# Protein abundance in Methylobacillus flagellatus KT grown on methanol without lanthanum [1-479 of 1438]

Methylobacillus flagellatus is an obligate methylotroph that lives on one-carbon compounds such as methanol. Here cells were grown in a methanol mineral medium with no lanthanum added, and the whole-cell proteome was measured. Without lanthanides, such bacteria rely on a calcium-dependent methanol dehydrogenase (MxaF with its small subunit) to oxidize methanol to formaldehyde in the periplasm.

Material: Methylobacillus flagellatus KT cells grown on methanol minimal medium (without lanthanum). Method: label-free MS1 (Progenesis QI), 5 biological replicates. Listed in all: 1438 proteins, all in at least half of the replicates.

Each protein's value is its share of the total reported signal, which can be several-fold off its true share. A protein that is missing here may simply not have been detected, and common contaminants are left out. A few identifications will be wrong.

Porin domain-containing protein (Mfla_2453): 9.2%; OMPdecase domain-containing protein (Mfla_1654): 9.1%; MxaF, large subunit of methanol dehydrogenase (Mfla_2044): 4.4%; Azurin (Mfla_0210): 4.3%; Fae domain-containing protein (Mfla_1652): 3.7%; NHL repeat (Mfla_0535): 2.6%; Elongation factor Tu 2 (tuf2): 2.4%; Large ribosomal subunit protein bL12 (rplL): 1.8%; OmpA-like domain-containing protein (Mfla_1578): 1.6%; Elongation factor Tu 1 (tuf1): 1.5%; ATP synthase subunit beta (atpD): 1.4%; Transaldolase (tal): 1.4%; SHSP domain-containing protein (Mfla_1171): 1.3%; Chaperonin GroEL (groEL): 1.2%; Bacterial nucleoid protein HU beta subunit (Mfla_0016): 1.1%; Co-chaperonin GroES (groES): 1.1%.
Peptidoglycan-associated protein (pal): 0.9%; Transketolase (Mfla_2249): 0.89%; Flagellin (Mfla_1986): 0.84%; Methanol dehydrogenase [cytochrome c] subunit 2 (Mfla_2041): 0.76%; ATP synthase subunit alpha (atpA): 0.73%; CSD_1 domain-containing protein (Mfla_2140): 0.7%; TonB-dependent receptor (Mfla_0122): 0.66%; Small ribosomal subunit protein bS6 (rpsF): 0.65%; Competence protein ComEA helix-hairpin-helix region (Mfla_0922): 0.63%; Large ribosomal subunit protein uL1 (rplA): 0.63%; 30S ribosomal protein S1 (Mfla_0927): 0.58%; Nucleoside diphosphate kinase (ndk): 0.54%; Large ribosomal subunit protein uL13 (rplM): 0.53%; OMPdecase domain-containing protein (Mfla_0250): 0.5%; OmpW (Mfla_0627): 0.49%; 5-methyltetrahydropteroyltriglutamate--homocysteine methyltransferase (metE): 0.48%.
Chaperone protein DnaK (dnaK): 0.45%; Methylation (Mfla_2126): 0.44%; Large ribosomal subunit protein uL24 (rplX): 0.42%; Fae domain-containing protein (Mfla_2524): 0.42%; Elongation factor G (fusA): 0.41%; Cytochrome c domain-containing protein (Mfla_2042): 0.4%; Large ribosomal subunit protein uL2 (rplB): 0.4%; Small ribosomal subunit protein uS4 (rpsD1): 0.39%; Small ribosomal subunit protein uS10 (rpsJ): 0.39%; Histone-like DNA-binding protein (Mfla_1412): 0.37%; Small ribosomal subunit protein uS7 (rpsG): 0.36%; Large ribosomal subunit protein uL15 (rplO): 0.35%; MxaD protein, putative (Mfla_2034): 0.34%; Large ribosomal subunit protein uL23 (rplW): 0.34%; Ribulose-phosphate 3-epimerase (Mfla_2472): 0.33%; Large ribosomal subunit protein uL10 (rplJ): 0.32%.
Large ribosomal subunit protein bL25 (rplY): 0.31%; 30S ribosomal protein S9 (rpsI): 0.31%; Mpt_N domain-containing protein (Mfla_1660): 0.31%; Large ribosomal subunit protein bL21 (rplU): 0.31%; Large ribosomal subunit protein uL4 (rplD): 0.3%; Protein-export protein SecB (secB): 0.3%; Large ribosomal subunit protein uL18 (rplR): 0.29%; Large ribosomal subunit protein uL5 (rplE): 0.29%; Peptidyl-prolyl cis-trans isomerase (Mfla_0496): 0.29%; Large ribosomal subunit protein uL30 (rpmD): 0.28%; Thioredoxin domain-containing protein (Mfla_1689): 0.28%; Large ribosomal subunit protein uL16 (rplP): 0.27%; Glutamine synthetase (Mfla_2447): 0.27%; Large ribosomal subunit protein bL17 (rplQ): 0.27%; Large ribosomal subunit protein uL3 (rplC): 0.27%; Large ribosomal subunit protein bL31B (rpmE2): 0.26%.
Small ribosomal subunit protein uS15 (rpsO): 0.25%; DNA-directed RNA polymerase subunit alpha (rpoA): 0.25%; RNA-binding protein Hfq (hfq): 0.25%; DNA-directed RNA polymerase subunit beta' (rpoC): 0.24%; Adenosylhomocysteinase (ahcY): 0.24%; Large ribosomal subunit protein uL14 (rplN): 0.24%; Small ribosomal subunit protein uS14 (rpsN): 0.24%; Peptidylprolyl isomerase (Mfla_1881): 0.24%; Uncharacterized protein (Mfla_1297): 0.24%; Ketol-acid reductoisomerase (NADP(+)) (ilvC): 0.23%; Large ribosomal subunit protein uL29 (rpmC): 0.23%; Large ribosomal subunit protein uL11 (rplK): 0.22%; Elongation factor Ts (tsf): 0.22%; Large ribosomal subunit protein bL9 (rplI): 0.22%; YceI domain-containing protein (Mfla_1831): 0.22%; Large ribosomal subunit protein uL6 (rplF): 0.21%.
Small ribosomal subunit protein uS11 (rpsK): 0.21%; Small ribosomal subunit protein uS2 (rpsB): 0.21%; Small ribosomal subunit protein bS21 (rpsU): 0.21%; Small ribosomal subunit protein uS19 (rpsS): 0.21%; PKS_ER domain-containing protein (Mfla_2206): 0.2%; Large ribosomal subunit protein bL28 (rpmB): 0.2%; Polyribonucleotide nucleotidyltransferase (pnp): 0.19%; Thiol peroxidase (tpx): 0.19%; Small ribosomal subunit protein uS3 (rpsC): 0.19%; UTP--glucose-1-phosphate uridylyltransferase (Mfla_1279): 0.18%; Ferritin domain-containing protein (Mfla_1120): 0.18%; Nitrogen regulatory protein P-II (GlnB, GlnK) (Mfla_1885): 0.18%; Trigger factor (tig): 0.18%; Small ribosomal subunit protein bS16 (rpsP): 0.18%; DNA-directed RNA polymerase subunit beta (rpoB): 0.17%; PBPb domain-containing protein (Mfla_2043): 0.17%.
Large ribosomal subunit protein bL33 (rpmG): 0.17%; Small ribosomal subunit protein uS12 (rpsL): 0.17%; Translation initiation factor IF-2 (infB): 0.17%; Small ribosomal subunit protein uS8 (rpsH): 0.17%; Oxaloacetate decarboxylase alpha subunit (Mfla_1512): 0.17%; Small ribosomal subunit protein uS5 (rpsE): 0.17%; Phosphoenolpyruvate synthase (Mfla_2203): 0.16%; Thiol:disulfide interchange protein (Mfla_2675): 0.16%; LemA (Mfla_0415): 0.16%; Small ribosomal subunit protein bS18 (rpsR): 0.16%; 6PGD domain-containing protein (Mfla_0918): 0.15%; Ribonuclease E (rne): 0.15%; Protein GrpE (grpE): 0.15%; SIS domain-containing protein (Mfla_1653): 0.15%; Small ribosomal subunit protein uS13 (rpsM): 0.15%; Small ribosomal subunit protein uS17 (rpsQ): 0.14%.
ATP synthase subunit b (atpF): 0.14%; Serine hydroxymethyltransferase (glyA): 0.14%; Thioredoxin (Mfla_2289): 0.14%; Large ribosomal subunit protein uL22 (rplV): 0.14%; Elongation factor P (efp): 0.14%; Large ribosomal subunit protein bL32 (rpmF): 0.13%; Large ribosomal subunit protein bL19 (rplS): 0.13%; ATPase AAA-2 (Mfla_1170): 0.13%; Amidohydro_3 domain-containing protein (Mfla_1663): 0.13%; HMA domain-containing protein (Mfla_0937): 0.13%; dTDP-glucose 4,6-dehydratase (Mfla_2008): 0.13%; Carbamoyl-phosphate synthase large chain (carB): 0.13%; Tr-type G domain-containing protein (Mfla_1259): 0.12%; Uncharacterized protein (Mfla_2078): 0.12%; PDZ domain-containing protein (Mfla_0383): 0.12%; Ubiquinol oxidase subunit 2 (Mfla_1295): 0.12%.
Large ribosomal subunit protein bL20 (rplT): 0.12%; Glucose-6-phosphate 1-dehydrogenase (zwf): 0.12%; Outer membrane chaperone Skp (OmpH) (Mfla_1521): 0.11%; 2,3,4,5-tetrahydropyridine-2,6-dicarboxylate N-succinyltransferase (dapD): 0.11%; Chaperone protein HtpG (htpG1): 0.11%; Formylmethanofuran dehydrogenase, subunit B (Mfla_1662): 0.11%; Inosine-5'-monophosphate dehydrogenase (guaB): 0.11%; PpiC domain-containing protein (Mfla_2027): 0.11%; Transcription termination factor Rho (rho): 0.11%; Sec-independent protein translocase protein TatA (tatA): 0.11%; Large ribosomal subunit protein bL27 (rpmA): 0.11%; Enolase (eno): 0.11%; Oxidored_FMN domain-containing protein (Mfla_0369): 0.1%; Endoribonuclease L-PSP (Mfla_0051): 0.1%; S-adenosylmethionine synthase (metK): 0.097%; ATP synthase epsilon chain (atpC): 0.096%.
Ribose-5-phosphate isomerase A (rpiA): 0.096%; Small ribosomal subunit protein bS20 (rpsT): 0.095%; 3-isopropylmalate dehydratase large subunit (leuC): 0.095%; Methenyltetrahydromethanopterin cyclohydrolase (mch): 0.095%; Phosphomannomutase (Mfla_1921): 0.094%; 2-keto-3-deoxy-phosphogluconate aldolase (Mfla_0760): 0.093%; ETF domain-containing protein (Mfla_0727): 0.093%; Biotin carboxylase (Mfla_0024): 0.092%; Sec translocon accessory complex subunit YajC (yajC): 0.089%; Adenylate kinase (adk): 0.088%; ATP synthase gamma chain (atpG): 0.087%; Transcription termination/antitermination protein NusA (nusA): 0.087%; PKS_ER domain-containing protein (Mfla_0203): 0.086%; Ald_Xan_dh_C domain-containing protein (Mfla_2619): 0.086%; Transport-associated protein (Mfla_2285): 0.085%; Mannose-6-phosphate isomerase, type 2 / mannose-1-phosphate guanylyltransferase (GDP) (Mfla_2012): 0.082%.
Pyr_redox_2 domain-containing protein (Mfla_2311): 0.08%; Glyceraldehyde-3-phosphate dehydrogenase (Mfla_2248): 0.08%; Phosphomethylpyrimidine synthase (thiC): 0.079%; Antibiotic biosynthesis monooxygenase (Mfla_1383): 0.078%; Glucose-1-phosphate thymidylyltransferase (Mfla_2009): 0.077%; dTDP-4-dehydrorhamnose 3,5-epimerase (Mfla_2010): 0.076%; Histidinol dehydrogenase (hisD): 0.075%; Branched-chain-amino-acid aminotransferase (ilvE): 0.075%; Lipoprotein SmpA/OmlA domain-containing protein (Mfla_1486): 0.074%; Isocitrate dehydrogenase (Mfla_2139): 0.074%; Cell division coordinator CpoB (cpoB): 0.073%; Biotin carboxylase (Mfla_1511): 0.072%; Probable cytosol aminopeptidase (pepA): 0.071%; Glutathione S-transferase-like protein (Mfla_0263): 0.071%; Ferric uptake regulation protein (fur): 0.07%; Aspartate--tRNA(Asp/Asn) ligase (aspS): 0.069%.
Ribose-phosphate pyrophosphokinase (prs): 0.069%; Nitroreductase domain-containing protein (Mfla_1829): 0.069%; 3-oxoacyl-[acyl-carrier-protein] synthase 2 (Mfla_1503): 0.069%; Carbamoyl-phosphate synthase small chain (carA): 0.069%; Protein HflC (Mfla_1586): 0.068%; Carbonic anhydrase (Mfla_0800): 0.068%; Short-chain dehydrogenase/reductase SDR (Mfla_1785): 0.068%; Peptidoglycan-binding LysM (Mfla_2667): 0.068%; RND efflux system, outer membrane lipoprotein, NodT (Mfla_0372): 0.067%; PpiC domain-containing protein (Mfla_1164): 0.067%; Phosphogluconate dehydratase (edd): 0.067%; Protein translocase subunit SecA (secA): 0.067%; Glutamine--tRNA ligase (glnS): 0.066%; Pyruvate dehydrogenase E1 component (Mfla_2074): 0.065%; Protein translocase subunit SecD (secD): 0.065%; CRISPR-associated protein, Csd2 family (Mfla_0604): 0.065%.
Phosphoribosylamine--glycine ligase (purD): 0.064%; Acetolactate synthase (Mfla_2119): 0.064%; ACT domain-containing protein (Mfla_0724): 0.064%; DNA gyrase subunit B (gyrB): 0.063%; HlyD_D23 domain-containing protein (Mfla_0374): 0.062%; Large ribosomal subunit protein bL35 (rpmI): 0.061%; Inorganic pyrophosphatase (ppa): 0.061%; Single-stranded DNA-binding protein (Mfla_2424): 0.059%; Rod shape-determining protein MreB (Mfla_2491): 0.059%; PBP5_C domain-containing protein (Mfla_2497): 0.059%; Coiled coil domain-containing protein (Mfla_1690): 0.059%; Transcription elongation factor GreA (greA): 0.058%; Glutaredoxin (Mfla_0245): 0.057%; ETF domain-containing protein (Mfla_0728): 0.057%; Tol-Pal system protein TolB (tolB): 0.057%; FAD-binding FR-type domain-containing protein (Mfla_0729): 0.056%.
PBP_domain domain-containing protein (Mfla_0795): 0.056%; FlgM domain-containing protein (Mfla_1952): 0.056%; Alkyl hydroperoxide reductase C (Mfla_1197): 0.056%; DLH domain-containing protein (Mfla_2602): 0.055%; FlgO domain-containing protein (Mfla_2213): 0.055%; Amidophosphoribosyltransferase (purF): 0.055%; 6,7-dimethyl-8-ribityllumazine synthase (ribH): 0.054%; DUF2934 domain-containing protein (Mfla_1747): 0.054%; Beta sliding clamp (Mfla_0002): 0.053%; ATP-dependent Clp protease proteolytic subunit (clpP): 0.053%; Short-chain dehydrogenase/reductase SDR (Mfla_2591): 0.053%; Bifunctional purine biosynthesis protein PurH (purH): 0.052%; Formylmethanofuran--tetrahydromethanopterin formyltransferase (ffsA): 0.052%; Translation initiation factor IF-1 1 (infA1): 0.052%; N5-carboxyaminoimidazole ribonucleotide synthase (purK): 0.052%; Protein HflK (Mfla_1587): 0.052%.
Cytochrome c domain-containing protein (Mfla_0630): 0.052%; Uncharacterized protein (Mfla_0664): 0.052%; DUF4440 domain-containing protein (Mfla_2358): 0.052%; Pyrrolo-quinoline quinone (Mfla_0344): 0.051%; OmpA-like domain-containing protein (Mfla_1666): 0.051%; SSU ribosomal protein S30P (Mfla_0143): 0.051%; Periplasmic serine endoprotease DegP-like (Mfla_0859): 0.05%; ATP synthase subunit a (atpB): 0.05%; Uridylate kinase (pyrH): 0.049%; Phosphoglycerate kinase (pgk): 0.049%; Aconitate hydratase B (Mfla_1817): 0.048%; Transcription termination/antitermination protein NusG (nusG): 0.048%; UspA (Mfla_2660): 0.048%; Dephospho-CoA kinase (coaE): 0.048%; Efflux pump membrane transporter (Mfla_0373): 0.048%; AAA domain-containing protein (Mfla_2040): 0.048%.
Ribonucleoside-diphosphate reductase (Mfla_1223): 0.048%; Oxidored_FMN domain-containing protein (Mfla_1919): 0.047%; Ferredoxin (Mfla_1675): 0.047%; Aldedh domain-containing protein (Mfla_1995): 0.047%; Protein RecA (recA): 0.045%; Membrane protein insertase YidC (yidC): 0.045%; Adenylosuccinate synthetase (purA): 0.045%; Tryptophan synthase beta chain (trpB): 0.045%; 1-(5-phosphoribosyl)-5-[(5-phosphoribosylamino)methylideneamino] imidazole-4-carboxamide isomerase (hisA): 0.045%; Enoyl-[acyl-carrier-protein] reductase [NADH] (fabV): 0.045%; 3-oxoacyl-[acyl-carrier-protein] reductase (Mfla_1505): 0.044%; Argininosuccinate synthase (argG): 0.044%; DNA gyrase subunit A (gyrA): 0.044%; Peptidase PpqF, involved in biosynthesis of pyrroloquinoline quinone (Mfla_0734): 0.044%; Uncharacterized lipoprotein (Mfla_0842): 0.043%; 2Fe-2S ferredoxin-type domain-containing protein (Mfla_2620): 0.042%.
4-hydroxy-tetrahydrodipicolinate synthase (dapA): 0.042%; dTDP-4-dehydrorhamnose reductase (Mfla_2011): 0.041%; Probable transcriptional regulatory protein Mfla_2355 (Mfla_2355): 0.041%; Chaperone protein DnaJ (dnaJ): 0.041%; Acetylglutamate kinase (argB): 0.041%; MxaD (Mfla_2125): 0.04%; ATP synthase subunit delta (atpH): 0.04%; Superoxide dismutase (Mfla_0386): 0.04%; Adenylosuccinate lyase (Mfla_1819): 0.04%; 2,3-bisphosphoglycerate-independent phosphoglycerate mutase (gpmI): 0.04%; Aspartokinase (Mfla_0567): 0.039%; DNA-directed RNA polymerase subunit omega (rpoZ): 0.039%; Lipopolysaccharide biosynthesis (Mfla_2025): 0.039%; Putative glucose-6-phosphate 1-epimerase (Mfla_0341): 0.039%; Two component transcriptional regulator, LuxR family (Mfla_0816): 0.038%; Chaperone protein ClpB (clpB): 0.038%.
Phosphoribosylformylglycinamidine cyclo-ligase (purM): 0.038%; Succinate--CoA ligase [ADP-forming] subunit beta (sucC): 0.038%; Translation initiation factor IF-3 (infC): 0.038%; GXGXG domain-containing protein (Mfla_1665): 0.037%; Peptidase_M16_C domain-containing protein (Mfla_0735): 0.037%; PKS_KS domain-containing protein (Mfla_1893): 0.037%; Biotin carboxyl carrier protein of acetyl-CoA carboxylase (Mfla_0025): 0.037%; GDP-mannose 4,6-dehydratase (gmd): 0.036%; Rhodanese domain-containing protein (Mfla_2187): 0.036%; Aminotransferase (Mfla_1319): 0.036%; Rick_17kDa_Anti domain-containing protein (Mfla_0470): 0.035%; Cysteine desulfurase IscS (iscS): 0.035%; Fae domain-containing protein (Mfla_2364): 0.034%; ABC transporter related protein (Mfla_1135): 0.034%; Cell division protein FtsA (ftsA): 0.034%; Lon protease (lon): 0.034%.
Valine--tRNA ligase (valS): 0.034%; ATPase AAA-2 (Mfla_0508): 0.034%; Malonyl CoA-acyl carrier protein transacylase (Mfla_1506): 0.033%; Nucleoid-associated protein Mfla_1573 (Mfla_1573): 0.033%; TonB-dependent siderophore receptor (Mfla_0109): 0.033%; Uncharacterized protein (Mfla_0871): 0.033%; Glutamyl-tRNA(Gln) amidotransferase subunit A (gatA): 0.033%; Peptidylprolyl isomerase (Mfla_1413): 0.033%; Thioredoxin reductase (Mfla_1119): 0.033%; 3-isopropylmalate dehydrogenase (leuB): 0.033%; HlyD_D23 domain-containing protein (Mfla_1593): 0.032%; PDZ domain-containing protein (Mfla_1158): 0.032%; Probable Fe(2+)-trafficking protein (Mfla_0133): 0.032%; MlaD domain-containing protein (Mfla_0239): 0.032%; Hemin-degrading (Mfla_1604): 0.032%; Sulfate adenylyltransferase subunit 1 (Mfla_1674): 0.031%.
Arginine biosynthesis bifunctional protein ArgJ (argJ): 0.031%; Glucose-6-phosphate isomerase (pgi): 0.031%; ATP-dependent zinc metalloprotease FtsH (ftsH): 0.031%; GTP cyclohydrolase FolE2 (folE2): 0.031%; Beta-lactamase hydrolase-like protein phosphatase-like domain-containing protein (Mfla_1728): 0.03%; Flagellar hook protein FlgE (Mfla_1957): 0.03%; Cbb3-type cytochrome c oxidase subunit (Mfla_0632): 0.03%; Alanine--tRNA ligase (alaS): 0.03%; ProQ domain-containing protein (Mfla_2615): 0.03%; Glutamate-1-semialdehyde 2,1-aminomutase (hemL): 0.03%; RNA polymerase sigma factor RpoD (rpoD): 0.03%; HPr domain-containing protein (Mfla_0147): 0.029%; Peptide chain release factor 2 (prfB): 0.029%; PsiF (Mfla_2601): 0.029%; TPR_REGION domain-containing protein (Mfla_0499): 0.029%; Thiazole synthase (thiG): 0.029%.
Lysine--tRNA ligase (lysS): 0.029%; Thioredoxin domain-containing protein (Mfla_1551): 0.029%; Acetyltransferase component of pyruvate dehydrogenase complex (Mfla_2075): 0.029%; DUF2059 domain-containing protein (Mfla_1317): 0.029%; TIGR02449 family protein (Mfla_0123): 0.029%; ATP-dependent Clp protease ATP-binding subunit ClpX (clpX): 0.029%; Short-chain dehydrogenase/reductase SDR (Mfla_2669): 0.029%; HTH tetR-type domain-containing protein (Mfla_2257): 0.028%; Proline--tRNA ligase (proS): 0.028%; Diaminopimelate decarboxylase (lysA): 0.028%; Peptide chain release factor 1 (prfA): 0.028%; Short-chain dehydrogenase/reductase SDR (Mfla_2643): 0.028%; Tyrosine--tRNA ligase (tyrS): 0.027%; Phosphate-specific transport system accessory protein PhoU (Mfla_0130): 0.027%; Thiol:disulfide interchange protein (Mfla_2143): 0.027%; Methylenetetrahydrofolate reductase (Mfla_0191): 0.027%.
DUF4197 domain-containing protein (Mfla_0880): 0.027%; 4-hydroxy-tetrahydrodipicolinate reductase (dapB): 0.027%; Uncharacterized protein (Mfla_0419): 0.027%; Methyl-accepting transducer domain-containing protein (Mfla_1934): 0.027%; TonB-dependent siderophore receptor (Mfla_1993): 0.026%; Short-chain dehydrogenase/reductase SDR (Mfla_1267): 0.026%; CRISPR-associated protein, Csd1 family (Mfla_0603): 0.026%; 3-oxoacyl-(Acyl-carrier protein) synthase (Mfla_2642): 0.026%; PINc domain-containing protein (Mfla_2309): 0.026%; TPR_21 domain-containing protein (Mfla_1616): 0.026%; Uncharacterized protein (Mfla_1162): 0.026%; CTP synthase (pyrG): 0.026%; Peptidase_M3 domain-containing protein (Mfla_0150): 0.026%; YrdC-like domain-containing protein (Mfla_1876): 0.025%; Cytochrome c domain-containing protein (Mfla_2312): 0.025%; Protein translocase subunit SecY (secY): 0.025%.
40-residue YVTN beta-propeller repeat (Mfla_2304): 0.025%; Sulfite reductase (NADPH) beta subunit (Mfla_1671): 0.025%; Arginine--tRNA ligase (argS): 0.025%; Ribosome-recycling factor (frr): 0.025%; Ribosome-binding ATPase YchF (ychF): 0.025%; GMP synthase [glutamine-hydrolyzing] (guaA): 0.025%; Cupin_3 domain-containing protein (Mfla_1533): 0.025%; Acetyl-coenzyme A carboxylase carboxyl transferase subunit alpha (accA): 0.025%; YceI domain-containing protein (Mfla_1355): 0.025%; Peptidylprolyl isomerase (Mfla_0836): 0.024%; Dihydroxy-acid dehydratase (ilvD): 0.024%; Argininosuccinate lyase (argH): 0.024%; Phosphate import ATP-binding protein PstB (pstB): 0.024%; Methionine--tRNA ligase (metG1): 0.024%; TonB-dependent siderophore receptor (Mfla_2318): 0.024%; LysM domain-containing protein (Mfla_1701): 0.024%.
VacJ-like lipoprotein (Mfla_0585): 0.024%; Tryptophan synthase alpha chain (trpA): 0.024%; Ornithine carbamoyltransferase (argF): 0.024%; Outer membrane protein assembly factor BamA (bamA): 0.024%; 6-phosphogluconolactonase (pgl): 0.024%; Cell division protein FtsZ (ftsZ): 0.023%; N5-carboxyaminoimidazole ribonucleotide mutase (purE): 0.023%; Imidazoleglycerol-phosphate dehydratase (hisB): 0.023%; DUF4139 domain-containing protein (Mfla_1514): 0.023%; Glutamine--fructose-6-phosphate aminotransferase [isomerizing] (glmS): 0.023%; Homoserine dehydrogenase (Mfla_0904): 0.023%; Response regulatory domain-containing protein (Mfla_1929): 0.023%; Phosphoribosylformylglycinamidine synthase (purL): 0.023%; ParB domain-containing protein (Mfla_2752): 0.023%; Citrate synthase (Mfla_0061): 0.023%; L-threonine synthase (Mfla_0905): 0.022%.
Cell division protein ZipA (Mfla_1402): 0.022%; Integration host factor subunit alpha (ihfA): 0.022%; DUF4115 domain-containing protein (Mfla_1621): 0.022%; Uncharacterized protein (Mfla_2212): 0.022%; MotA_ExbB domain-containing protein (Mfla_2092): 0.022%; PHB domain-containing protein (Mfla_0086): 0.022%; Pyrimidine/purine nucleoside phosphorylase (ppnP): 0.022%; Carbamoyltransferase (Mfla_0758): 0.022%; Cell division protein ZapA (Mfla_0124): 0.022%; Ribonuclease PH (rph): 0.022%; F420_oxidored domain-containing protein (Mfla_2111): 0.022%; Lipid A deacylase (Mfla_0849): 0.022%; Toluene tolerance (Mfla_0240): 0.021%; Secondary thiamine-phosphate synthase enzyme (Mfla_2363): 0.021%; Alpha-1,4 glucan phosphorylase (Mfla_0879): 0.021%; OsmC-like protein (Mfla_0380): 0.021%.
Uncharacterized protein (Mfla_1357): 0.021%; Oxidored_FMN domain-containing protein (Mfla_1830): 0.021%; Glycine--tRNA ligase beta subunit (glyS): 0.021%; ANK_REP_REGION domain-containing protein (Mfla_0888): 0.021%; 2-isopropylmalate synthase (leuA): 0.021%; ACT domain-containing protein (Mfla_2120): 0.021%; Methylation (Mfla_2523): 0.021%; Histidine kinase domain-containing protein (Mfla_0817): 0.021%; 3-hydroxydecanoyl-[acyl-carrier-protein] dehydratase (fabA): 0.02%; Serine--tRNA ligase (serS): 0.02%; Isoleucine--tRNA ligase (ileS): 0.02%; Methyl-accepting chemotaxis sensory transducer with Pas/Pac sensor (Mfla_1933): 0.02%; Neisseria_PilC domain-containing protein (Mfla_2518): 0.02%; Outer membrane transport energization protein ExbD (Mfla_0878): 0.02%; Phosphoribosylaminoimidazole-succinocarboxamide synthase (purC): 0.02%; Acetylornithine aminotransferase (argD): 0.02%.
Sulfate adenylyltransferase (Mfla_1673): 0.02%; Pribosyltran domain-containing protein (Mfla_2101): 0.02%; Protein phosphatase CheZ (Mfla_1928): 0.02%; Phenylalanine--tRNA ligase beta subunit (pheT): 0.02%; Methionine aminopeptidase (map): 0.02%; SHSP domain-containing protein (Mfla_0559): 0.02%; 3-dehydroquinate synthase (aroB): 0.02%; Leucine--tRNA ligase (leuS): 0.019%; Imidazole glycerol phosphate synthase subunit HisF (hisF): 0.019%; DNA polymerase III subunit gamma/tau (dnaX): 0.019%; Nitroreductase (Mfla_2019): 0.019%; Acetyl-coenzyme A synthetase (acsA): 0.019%; Putative beta (1-6) glucan synthase (Mfla_1373): 0.019%; Modulator of FtsH protease (Mfla_1843): 0.019%; Electron transfer flavoprotein-ubiquinone oxidoreductase (Mfla_0725): 0.019%; Tryptophanyl-tRNA synthetase (Mfla_1138): 0.019%.
Pyrroloquinoline-quinone synthase (pqqC): 0.019%; Signal recognition particle protein (ffh): 0.019%; O-succinylhomoserine sulfhydrylase (metZ): 0.019%; Tautomerase domain-containing protein (Mfla_1805): 0.019%; Phosphoglucomutase/phosphomannomutase alpha/beta/alpha domain I (Mfla_1925): 0.019%; Phenylalanine--tRNA ligase alpha subunit (pheS): 0.019%; Rhodanese domain-containing protein (Mfla_2446): 0.018%; Thioredoxin domain-containing protein (Mfla_1161): 0.018%; Pyridoxine 5'-phosphate synthase (pdxJ): 0.018%; CSD_1 domain-containing protein (Mfla_1188): 0.018%; DNA topoisomerase 1 (topA): 0.018%; TonB-dependent receptor (Mfla_2301): 0.018%; Histidine--tRNA ligase (hisS): 0.018%; DUF2782 domain-containing protein (Mfla_0360): 0.018%; Microcin-processing peptidase 2 (Mfla_1746): 0.018%; Aspartate-semialdehyde dehydrogenase (asd): 0.018%.
Putative transmembrane protein (Mfla_0862): 0.018%; HIT domain-containing protein (Mfla_0257): 0.018%; Dihydrolipoyl dehydrogenase (Mfla_2076): 0.018%; Amidohydro-rel domain-containing protein (Mfla_2103): 0.018%; Protein-tyrosine kinase (Mfla_2024): 0.018%; DUF748 domain-containing protein (Mfla_1356): 0.018%; Uncharacterized protein (Mfla_1455): 0.018%; GTPase Der (der): 0.018%; Bifunctional protein FolD (folD): 0.018%; Aspartyl/glutamyl-tRNA(Asn/Gln) amidotransferase subunit B (gatB): 0.017%; HTH merR-type domain-containing protein (Mfla_1996): 0.017%; Iron-sulfur cluster assembly scaffold protein IscU (Mfla_0807): 0.017%; HTH lysR-type domain-containing protein (Mfla_2293): 0.017%; Nitroreductase domain-containing protein (Mfla_1136): 0.017%; AA_kinase domain-containing protein (Mfla_1647): 0.017%; N-acetyl-gamma-glutamyl-phosphate reductase (argC): 0.017%.
Biopolymer transport protein ExbD/TolR (Mfla_2091): 0.017%; Oxygen-dependent coproporphyrinogen-III oxidase (hemF): 0.017%; MscS Mechanosensitive ion channel (Mfla_0018): 0.017%; Peptidyl-prolyl cis-trans isomerase (Mfla_0379): 0.017%; Lipoprotein (Mfla_0819): 0.017%; Peptidase_S49 domain-containing protein (Mfla_1324): 0.017%; Outer membrane protein assembly factor BamE (bamE): 0.017%; FtsA domain-containing protein (Mfla_2461): 0.017%; Glutathione S-transferase-like protein (Mfla_2116): 0.017%; DUF3757 domain-containing protein (Mfla_1374): 0.017%; Two component transcriptional regulator, winged helix family (Mfla_0654): 0.017%; Thioredoxin domain-containing protein (Mfla_2250): 0.017%; Succinate--CoA ligase (sucD): 0.016%; Outer membrane protein assembly factor BamB (bamB): 0.016%; ANK_REP_REGION domain-containing protein (Mfla_1887): 0.016%.

The calcium-dependent methanol dehydrogenase large subunit MxaF, its small subunit and the electron carrier azurin rank near the top, as expected for cells growing on methanol. Formaldehyde-handling proteins with Fae domains are also prominent, and the pentose-phosphate enzymes transaldolase, transketolase and ribulose-phosphate 3-epimerase are consistent with formaldehyde assimilation through the ribulose monophosphate cycle. Outer-membrane porins and OmpA-like proteins share the top ranks with translation factors and ribosomal proteins.